Phosphatidylinositol 4-kinase beta (PI4KB) in Gallus gallus [A0A1D5NW36]

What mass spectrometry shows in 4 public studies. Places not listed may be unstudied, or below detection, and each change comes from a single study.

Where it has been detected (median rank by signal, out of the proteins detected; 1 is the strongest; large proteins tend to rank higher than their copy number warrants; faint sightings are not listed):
DT40 cells — no. 1600 of 4100 (1 study)
bursa of Fabricius (Gallus gallus with Reticuloendotheliosis virus) — no. 2900 of 5600 (1 study)
midbrain — no. 3400 of 5800 (1 study)
brain — no. 4000 of 6300 (1 study)